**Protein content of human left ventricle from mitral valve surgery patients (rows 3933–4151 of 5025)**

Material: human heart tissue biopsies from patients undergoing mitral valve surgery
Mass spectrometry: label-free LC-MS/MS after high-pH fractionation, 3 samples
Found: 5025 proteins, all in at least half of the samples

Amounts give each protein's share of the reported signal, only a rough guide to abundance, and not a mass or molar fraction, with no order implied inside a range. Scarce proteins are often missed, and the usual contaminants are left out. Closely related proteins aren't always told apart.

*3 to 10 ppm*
{"symbol": "ACP2", "description": "Lysosomal acid phosphatase"}
{"symbol": "AGFG2", "description": "Arf-GAP domain and FG repeat-containing protein 2"}
{"symbol": "DHX36", "description": "ATP-dependent DNA/RNA helicase DHX36"}
{"symbol": "FOXRED1", "description": "FAD-dependent oxidoreductase domain-containing protein 1"}
{"symbol": "KIDINS220", "description": "Kinase D-interacting substrate of 220 kDa"}
{"symbol": "PPIP5K2", "description": "diphosphoinositol pentakisphosphate kinase 2"}
{"symbol": "RAB31", "description": "Ras-related protein Rab-31"}

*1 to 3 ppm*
{"gene_name": "ABI2", "protein_name": "abl-interactor 2"}
{"gene_name": "ADAM17", "protein_name": "Disintegrin and metalloproteinase domain-containing protein 17"}
{"gene_name": "ADD2", "protein_name": "Beta-adducin"}
{"gene_name": "ADGRF5", "protein_name": "Adhesion G protein-coupled receptor F5"}
{"gene_name": "ADIPOQ", "protein_name": "Adiponectin"}
{"gene_name": "AGPAT1", "protein_name": "1-acyl-sn-glycerol-3-phosphate acyltransferase alpha"}
{"gene_name": "ALKBH5", "protein_name": "RNA demethylase ALKBH5"}
{"gene_name": "ARHGAP12", "protein_name": "Rho GTPase-activating protein 12"}
{"gene_name": "ARHGEF37", "protein_name": "Rho guanine nucleotide exchange factor 37"}
{"gene_name": "ARL1", "protein_name": "ADP-ribosylation factor-like protein 1"}
{"gene_name": "ARL15", "protein_name": "ADP-ribosylation factor-like protein 15"}
{"gene_name": "ARMC10", "protein_name": "Armadillo repeat-containing protein 10"}
{"gene_name": "ASCC3", "protein_name": "Activating signal cointegrator 1 complex subunit 3"}
{"gene_name": "ASPA", "protein_name": "Aspartoacylase"}
{"gene_name": "ATG4B", "protein_name": "Cysteine protease ATG4B"}
{"gene_name": "ATRX", "protein_name": "Transcriptional regulator ATRX"}
{"gene_name": "BACC1", "protein_name": "BPTF-associated chromatin complex component 1"}
{"gene_name": "BOLA1", "protein_name": "BolA-like protein 1"}
{"gene_name": "BORCS7", "protein_name": "BLOC-1-related complex subunit 7"}
{"gene_name": "C1orf50", "protein_name": "Uncharacterized protein C1orf50"}
{"gene_name": "C6orf136", "protein_name": "Uncharacterized protein C6orf136"}
{"gene_name": "CAD", "protein_name": "Multifunctional protein CAD"}
{"gene_name": "CASK", "protein_name": "calcium/calmodulin-dependent serine protein kinase (MAGUK family)"}
{"gene_name": "CC2D1B", "protein_name": "Coiled-coil and C2 domain-containing protein 1B"}
{"gene_name": "CD46", "protein_name": "Membrane cofactor protein"}
{"gene_name": "CD58", "protein_name": "Lymphocyte function-associated antigen 3"}
{"gene_name": "CDK6", "protein_name": "Cyclin-dependent kinase 6"}
{"gene_name": "CENPF", "protein_name": "Centromere protein F"}
{"gene_name": "CHPT1", "protein_name": "Cholinephosphotransferase 1"}
{"gene_name": "CKMT1A", "protein_name": "Creatine kinase U-type, mitochondrial"}
{"gene_name": "CLPTM1", "protein_name": "Putative lipid scramblase CLPTM1"}
{"gene_name": "CNOT1", "protein_name": "CCR4-NOT transcription complex subunit 1"}
{"gene_name": "CNOT4", "protein_name": "CCR4-NOT transcription complex subunit 4"}
{"gene_name": "COG1", "protein_name": "Conserved oligomeric Golgi complex subunit 1"}
{"gene_name": "COMMD6", "protein_name": "COMM domain-containing protein 6"}
{"gene_name": "COX11", "protein_name": "Cytochrome c oxidase assembly protein COX11, mitochondrial"}
{"gene_name": "CPNE2", "protein_name": "Copine-2"}
{"gene_name": "CREB1/ATF1", "protein_name": "Cyclic AMP-responsive element-binding protein 1"}
{"gene_name": "CRLF3", "protein_name": "Cytokine receptor-like factor 3"}
{"gene_name": "CRPPA", "protein_name": "D-ribitol-5-phosphate cytidylyltransferase"}
{"gene_name": "CWC15", "protein_name": "Spliceosome-associated protein CWC15 homolog"}
{"gene_name": "DAAM1", "protein_name": "Disheveled-associated activator of morphogenesis 1"}
{"gene_name": "DCTD", "protein_name": "Deoxycytidylate deaminase"}
{"gene_name": "DDO", "protein_name": "D-aspartate oxidase"}
{"gene_name": "DDX23", "protein_name": "Probable ATP-dependent RNA helicase DDX23"}
{"gene_name": "DIS3", "protein_name": "Exosome complex exonuclease RRP44"}
{"gene_name": "DPH6", "protein_name": "Diphthine--ammonia ligase"}
{"gene_name": "DPP4", "protein_name": "Dipeptidyl peptidase 4"}
{"gene_name": "DPP8", "protein_name": "Dipeptidyl peptidase 8"}
{"gene_name": "EIF2B4", "protein_name": "Translation initiation factor eIF2B subunit delta"}
{"gene_name": "ELMO2", "protein_name": "Engulfment and cell motility protein 2"}
{"gene_name": "EMC10", "protein_name": "ER membrane protein complex subunit 10"}
{"gene_name": "ENOSF1", "protein_name": "enolase superfamily member 1"}
{"gene_name": "ERAL1", "protein_name": "GTPase Era, mitochondrial"}
{"gene_name": "F11R", "protein_name": "Junctional adhesion molecule A"}
{"gene_name": "FBXO30", "protein_name": "F-box only protein 30"}
{"gene_name": "FCGRT", "protein_name": "IgG receptor FcRn large subunit p51"}
{"gene_name": "FCHO2", "protein_name": "F-BAR domain only protein 2"}
{"gene_name": "FHIP2A", "protein_name": "FHF complex subunit HOOK interacting protein 2A"}
{"gene_name": "FLYWCH2", "protein_name": "FLYWCH family member 2"}
{"gene_name": "FMNL3", "protein_name": "Formin-like protein 3"}
{"gene_name": "FMO4", "protein_name": "Dimethylaniline monooxygenase [N-oxide-forming] 4"}
{"gene_name": "FMR1", "protein_name": "Fragile X messenger ribonucleoprotein 1"}
{"gene_name": "FNBP1", "protein_name": "Formin-binding protein 1"}
{"gene_name": "FNBP4", "protein_name": "Formin-binding protein 4"}
{"gene_name": "FOXK1", "protein_name": "Forkhead box protein K1"}
{"gene_name": "GALK2", "protein_name": "N-acetylgalactosamine kinase"}
{"gene_name": "GBP2", "protein_name": "Guanylate-binding protein 2"}
{"gene_name": "GGCX", "protein_name": "Vitamin K-dependent gamma-carboxylase"}
{"gene_name": "GIGYF2", "protein_name": "GRB10-interacting GYF protein 2"}
{"gene_name": "GIMAP1", "protein_name": "GTPase IMAP family member 1"}
{"gene_name": "GLA", "protein_name": "Alpha-galactosidase A"}
{"gene_name": "GNAI3", "protein_name": "Guanine nucleotide-binding protein G(i) subunit alpha-3"}
{"gene_name": "GNG10", "protein_name": "Guanine nucleotide-binding protein G(I)/G(S)/G(O) subunit gamma-10"}
{"gene_name": "GOLGA1", "protein_name": "Golgin subfamily A member 1"}
{"gene_name": "GPRC5B", "protein_name": "G-protein coupled receptor family C group 5 member B"}
{"gene_name": "GPRIN3", "protein_name": "G protein-regulated inducer of neurite outgrowth 3"}
{"gene_name": "GPX8", "protein_name": "Probable glutathione peroxidase 8"}
{"gene_name": "GUCY1B1", "protein_name": "Guanylate cyclase soluble subunit beta-1"}
{"gene_name": "HACD2", "protein_name": "Very-long-chain (3R)-3-hydroxyacyl-CoA dehydratase 2"}
{"gene_name": "HACL1", "protein_name": "2-hydroxyacyl-CoA lyase 1"}
{"gene_name": "HDAC7", "protein_name": "Histone deacetylase 7"}
{"gene_name": "HIP1R", "protein_name": "Huntingtin-interacting protein 1-related protein"}
{"gene_name": "IFIT2", "protein_name": "Interferon-induced protein with tetratricopeptide repeats 2"}
{"gene_name": "IGF2BP3", "protein_name": "Insulin-like growth factor 2 mRNA-binding protein 3"}
{"gene_name": "IGFBP2", "protein_name": "Insulin-like growth factor-binding protein 2"}
{"gene_name": "IGFBP5", "protein_name": "Insulin-like growth factor-binding protein 5"}
{"gene_name": "IKBKG", "protein_name": "NF-kappa-B essential modulator"}
{"gene_name": "ITM2B", "protein_name": "integral membrane protein 2B"}
{"gene_name": "JCAD", "protein_name": "Junctional cadherin 5-associated protein"}
{"gene_name": "JPT1", "protein_name": "Jupiter microtubule associated homolog 1"}
{"gene_name": "KCMF1", "protein_name": "E3 ubiquitin-protein ligase KCMF1"}
{"gene_name": "KIAA1191", "protein_name": "Putative monooxygenase p33MONOX"}
{"gene_name": "LARP7", "protein_name": "La-related protein 7"}
{"gene_name": "LLGL1", "protein_name": "Lethal(2) giant larvae protein homolog 1"}
{"gene_name": "LXN", "protein_name": "Latexin"}
{"gene_name": "LYRM2", "protein_name": "LYR motif-containing protein 2"}
{"gene_name": "LYRM9", "protein_name": "LYR motif-containing protein 9"}
{"gene_name": "MAGT1", "protein_name": "Dolichyl-diphosphooligosaccharide--protein glycosyltransferase subunit MAGT1"}
{"gene_name": "MASP1", "protein_name": "Mannan-binding lectin serine protease 1"}
{"gene_name": "MAST4", "protein_name": "Microtubule-associated serine/threonine-protein kinase 4"}
{"gene_name": "MCRIP1", "protein_name": "family with sequence similarity 195, member B"}
{"gene_name": "MOB2", "protein_name": "MOB kinase activator 2"}
{"gene_name": "MPDZ", "protein_name": "Multiple PDZ domain protein"}
{"gene_name": "MTERF2", "protein_name": "Transcription termination factor 2, mitochondrial"}
{"gene_name": "MTNAP1", "protein_name": "Mitochondrial nucleoid-associated protein 1"}
{"gene_name": "MTREX", "protein_name": "Exosome RNA helicase MTR4"}
{"gene_name": "MYL6B", "protein_name": "Myosin light chain 6B"}
{"gene_name": "NFIC", "protein_name": "Nuclear factor 1 C-type"}
{"gene_name": "NFIX", "protein_name": "Nuclear factor 1 X-type"}
{"gene_name": "NLRP12", "protein_name": "NACHT, LRR and PYD domains-containing protein 12"}
{"gene_name": "NNMT", "protein_name": "Nicotinamide N-methyltransferase"}
{"gene_name": "NOLC1", "protein_name": "Nucleolar and coiled-body phosphoprotein 1"}
{"gene_name": "NOS3", "protein_name": "Nitric oxide synthase 3"}
{"gene_name": "NOVA2/NOVA1", "protein_name": "RNA-binding protein Nova-2"}
{"gene_name": "NQO1", "protein_name": "NAD(P)H dehydrogenase [quinone] 1"}
{"gene_name": "NT5DC3", "protein_name": "5'-nucleotidase domain-containing protein 3"}
{"gene_name": "NUDT12", "protein_name": "NAD-capped RNA hydrolase NUDT12"}
{"gene_name": "NUDT16L1", "protein_name": "Tudor-interacting repair regulator protein"}
{"gene_name": "NUMB", "protein_name": "Protein numb homolog"}
{"gene_name": "NUP155", "protein_name": "Nuclear pore complex protein Nup155"}
{"gene_name": "NUP58", "protein_name": "Nucleoporin p58/p45"}
{"gene_name": "NUP88", "protein_name": "Nuclear pore complex protein Nup88"}
{"gene_name": "OGFR", "protein_name": "Opioid growth factor receptor"}
{"gene_name": "OXLD1", "protein_name": "Oxidoreductase-like domain-containing protein 1"}
{"gene_name": "PAMR1", "protein_name": "Inactive serine protease PAMR1"}
{"gene_name": "PCK2", "protein_name": "Phosphoenolpyruvate carboxykinase [GTP], mitochondrial"}
{"gene_name": "PCTP", "protein_name": "Phosphatidylcholine transfer protein"}
{"gene_name": "PDPK1", "protein_name": "3-phosphoinositide-dependent protein kinase 1"}
{"gene_name": "PDXDC1", "protein_name": "Pyridoxal-dependent decarboxylase domain-containing protein 1"}
{"gene_name": "PIGK", "protein_name": "GPI-anchor transamidase"}
{"gene_name": "PIGT", "protein_name": "GPI-anchor transamidase component PIGT"}
{"gene_name": "PIK3R4", "protein_name": "Phosphoinositide 3-kinase regulatory subunit 4"}
{"gene_name": "PIP4K2A", "protein_name": "Phosphatidylinositol 5-phosphate 4-kinase type-2 alpha"}
{"gene_name": "PIP4P2", "protein_name": "Type 2 phosphatidylinositol 4,5-bisphosphate 4-phosphatase"}
{"gene_name": "PLCL2", "protein_name": "Inactive phospholipase C-like protein 2"}
{"gene_name": "PLN", "protein_name": "Phospholamban"}
{"gene_name": "PLXNA1", "protein_name": "Plexin-A1"}
{"gene_name": "PNN", "protein_name": "Pinin"}
{"gene_name": "PODN", "protein_name": "Podocan"}
{"gene_name": "POLDIP3", "protein_name": "polymerase (DNA-directed), delta interacting protein 3"}
{"gene_name": "POLR2H", "protein_name": "DNA-directed RNA polymerases I, II, and III subunit RPABC3"}
{"gene_name": "PPP1R11", "protein_name": "E3 ubiquitin-protein ligase PPP1R11"}
{"gene_name": "PPP3R1", "protein_name": "Calcineurin subunit B type 1"}
{"gene_name": "PRKCE", "protein_name": "Protein kinase C epsilon type"}
{"gene_name": "PTBP2", "protein_name": "Polypyrimidine tract-binding protein 2"}
{"gene_name": "PTGS1", "protein_name": "Prostaglandin G/H synthase 1"}
{"gene_name": "PTPN6", "protein_name": "Tyrosine-protein phosphatase non-receptor type 6"}
{"gene_name": "PTPRA", "protein_name": "protein tyrosine phosphatase, receptor type, A"}
{"gene_name": "PTPRC", "protein_name": "Receptor-type tyrosine-protein phosphatase C"}
{"gene_name": "PTPRS", "protein_name": "protein tyrosine phosphatase, receptor type, S"}
{"gene_name": "RABL6", "protein_name": "Rab-like protein 6"}
{"gene_name": "RAPH1", "protein_name": "Ras-associated and pleckstrin homology domains-containing protein 1"}
{"gene_name": "RBM10", "protein_name": "RNA-binding protein 10"}
{"gene_name": "RCC1", "protein_name": "Regulator of chromosome condensation"}
{"gene_name": "RMDN2", "protein_name": "regulator of microtubule dynamics 2"}
{"gene_name": "RNF7", "protein_name": "RING-box protein 2"}
{"gene_name": "RP2", "protein_name": "Protein XRP2"}
{"gene_name": "RRAGC", "protein_name": "Ras-related GTP-binding protein C"}
{"gene_name": "RWDD4", "protein_name": "RWD domain-containing protein 4"}
{"gene_name": "SAFB2", "protein_name": "Scaffold attachment factor B2"}
{"gene_name": "SCYL2", "protein_name": "SCY1-like protein 2"}
{"gene_name": "SEC24D", "protein_name": "Protein transport protein Sec24D"}
{"gene_name": "SEPTIN4", "protein_name": "Septin-4"}
{"gene_name": "SHC1", "protein_name": "SHC-transforming protein 1"}
{"gene_name": "SIL1", "protein_name": "Nucleotide exchange factor SIL1"}
{"gene_name": "SLAIN2", "protein_name": "SLAIN motif-containing protein 2"}
{"gene_name": "SLC12A2", "protein_name": "Solute carrier family 12 member 2"}
{"gene_name": "SLC9A6", "protein_name": "Sodium/hydrogen exchanger 6"}
{"gene_name": "SNW1", "protein_name": "SNW domain-containing protein 1"}
{"gene_name": "SNX17", "protein_name": "Sorting nexin-17"}
{"gene_name": "SON", "protein_name": "Protein SON"}
{"gene_name": "SPPL2A", "protein_name": "Signal peptide peptidase-like 2A"}
{"gene_name": "SRBD1", "protein_name": "S1 RNA-binding domain-containing protein 1"}
{"gene_name": "SRSF6", "protein_name": "Serine/arginine-rich splicing factor 6"}
{"gene_name": "SSH3", "protein_name": "Protein phosphatase Slingshot homolog 3"}
{"gene_name": "SSPN", "protein_name": "Sarcospan"}
{"gene_name": "STAT5B", "protein_name": "Signal transducer and activator of transcription 5B"}
{"gene_name": "STK3", "protein_name": "Serine/threonine-protein kinase 3"}
{"gene_name": "STT3A", "protein_name": "Dolichyl-diphosphooligosaccharide--protein glycosyltransferase subunit STT3A"}
{"gene_name": "STX16", "protein_name": "Syntaxin-16"}
{"gene_name": "STX8", "protein_name": "Syntaxin-8"}
{"gene_name": "STXBP6", "protein_name": "Syntaxin-binding protein 6"}
{"gene_name": "SURF4", "protein_name": "Surfeit locus protein 4"}
{"gene_name": "TBL1XR1", "protein_name": "F-box-like/WD repeat-containing protein TBL1XR1"}
{"gene_name": "TFB2M", "protein_name": "Dimethyladenosine transferase 2, mitochondrial"}
{"gene_name": "THOC6", "protein_name": "THO complex subunit 6"}
{"gene_name": "TM9SF2", "protein_name": "Transmembrane 9 superfamily member 2"}
{"gene_name": "TMEM119", "protein_name": "Transmembrane protein 119"}
{"gene_name": "TMEM141", "protein_name": "Transmembrane protein 141"}
{"gene_name": "TMEM192", "protein_name": "Transmembrane protein 192"}
{"gene_name": "TMEM30A", "protein_name": "Cell cycle control protein 50A"}
{"gene_name": "TNC", "protein_name": "Tenascin"}
{"gene_name": "TNNI3K", "protein_name": "Serine/threonine-protein kinase TNNI3K"}
{"gene_name": "TOMM5", "protein_name": "Mitochondrial import receptor subunit TOM5 homolog"}
{"gene_name": "TRAPPC13", "protein_name": "Trafficking protein particle complex subunit 13"}
{"gene_name": "TRPT1", "protein_name": "tRNA 2'-phosphotransferase 1"}
{"gene_name": "TRUB1", "protein_name": "Pseudouridylate synthase TRUB1"}
{"gene_name": "TSC2", "protein_name": "Tuberin"}
{"gene_name": "TUBA1C", "protein_name": "Tubulin alpha-1C chain"}
{"gene_name": "TUBGCP2", "protein_name": "Gamma-tubulin complex component 2"}
{"gene_name": "UBL7", "protein_name": "Ubiquitin-like protein 7"}
{"gene_name": "UBP1", "protein_name": "Upstream-binding protein 1"}
{"gene_name": "UMPS", "protein_name": "Uridine 5'-monophosphate synthase"}
{"gene_name": "UPRT", "protein_name": "Uracil phosphoribosyltransferase homolog"}
{"gene_name": "UQCC1", "protein_name": "Ubiquinol-cytochrome c reductase complex assembly factor 1"}
{"gene_name": "VPS33B", "protein_name": "Vacuolar protein sorting-associated protein 33B"}
{"gene_name": "WASHC2C", "protein_name": "WASH complex subunit 2C"}
{"gene_name": "WASHC5", "protein_name": "WASH complex subunit 5"}
{"gene_name": "WDR5", "protein_name": "WD repeat-containing protein 5"}
{"gene_name": "ZFPL1", "protein_name": "Zinc finger protein-like 1"}
{"gene_name": "ZPR1", "protein_name": "Zinc finger protein ZPR1"}